Sus scrofa transmembrane protein 143 (TMEM143)

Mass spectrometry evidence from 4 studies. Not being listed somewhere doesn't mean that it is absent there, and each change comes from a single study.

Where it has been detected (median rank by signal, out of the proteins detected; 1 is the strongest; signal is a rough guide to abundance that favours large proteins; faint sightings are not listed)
• heart [no. 730 of 1400 (1 study)]
• heart left ventricle [no. 1600 of 3500 (1 study)]
• right ventricle [no. 2100 of 5000 (1 study)]
• left atrium [no. 2500 of 5200 (1 study)]
• right atrium [no. 2600 of 5200 (1 study)]
• left ventricle [no. 3100 of 5000 (1 study)]
• longissimus dorsi muscle [no. 3300 of 5100 (1 study)]

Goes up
• 6 months vs 0 months old, large-body Lijiang pigs [longissimus dorsi muscle of large-body Lijiang pigs]: 1.5x (n=3)